## Staphylococcus aureus SAUSA300_0338 (Glyoxalase family protein) [A0A0H2XJG1]

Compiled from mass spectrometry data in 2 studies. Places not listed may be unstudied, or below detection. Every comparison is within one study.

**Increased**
  cells of Staphylococcus aureus USA300 LAC grown in TSB; 6 h vs 3 h of growth: 1.8× (n=4)
  cells of Staphylococcus aureus USA300 LAC grown in TSB; 16 h vs 3 h of growth: 3.4× (n=4)
  Staphylococcus aureus JE2 (MRSA) cultures grown on agar; growth on bovine serum vs growth on BHI: quantified only in Serum (n=5)

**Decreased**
  Staphylococcus aureus JE2 (MRSA) cultures grown on agar; growth in milk vs growth on bovine serum: quantified only in Serum (n=5)